PF3D7_1404100, Cytochrome c, putative in Plasmodium falciparum

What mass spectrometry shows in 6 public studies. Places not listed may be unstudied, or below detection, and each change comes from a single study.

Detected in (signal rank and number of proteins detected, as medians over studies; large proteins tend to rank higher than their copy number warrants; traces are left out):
• asexual blood stage (Plasmodium falciparum with Homo sapiens); no. 430 of 5900 (1 study)
• stage V gametocytes; no. 320 of 2300 (1 study)
• cultured cells (Plasmodium falciparum with Homo sapiens); no. 500 of 2500 (1 study)
• cultured cells; no. 770 of 3800 (2 studies, 700 to 830)
• gametocytes; no. 1500 of 4300 (1 study)

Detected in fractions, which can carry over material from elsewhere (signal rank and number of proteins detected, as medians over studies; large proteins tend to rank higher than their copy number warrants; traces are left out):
• gametocytes, 25-35% sucrose fraction; no. 200 of 1600 (1 study)
• gametocytes, 35-45% sucrose fraction; no. 220 of 1700 (1 study)
• gametocytes, 45-60% sucrose fraction; no. 250 of 1700 (1 study)